== Drosophila melanogaster Dmel\CG12909 (CG12909 protein) ==

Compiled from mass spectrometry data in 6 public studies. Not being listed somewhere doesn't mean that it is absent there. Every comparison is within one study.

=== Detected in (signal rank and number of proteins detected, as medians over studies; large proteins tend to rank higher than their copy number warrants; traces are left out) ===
- S2 cells | #800 of 1400 (1 study)
- S2 cells (Drosophila melanogaster with Cricket paralysis virus) | #840 of 1400 (1 study)
- embryo | #1000 of 1600 (1 study)
- prepupa | #2900 of 6900 (1 study)
- larva | #3500 of 5000 (1 study)

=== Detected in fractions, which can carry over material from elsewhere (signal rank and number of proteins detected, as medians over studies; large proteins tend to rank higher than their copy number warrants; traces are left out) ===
- L2-4 cells, chromatin | #77 of 3400 (1 study)
- L2-4 cells, final pellet | #380 of 3300 (1 study)
- embryo, nucleus | #400 of 3600 (1 study)
- Kc167 cells, nucleus | #420 of 3600 (1 study)
- L2-4 cells, soluble nuclear extract | #700 of 3800 (1 study)
- L2-4 cells, membranes | #960 of 3900 (1 study)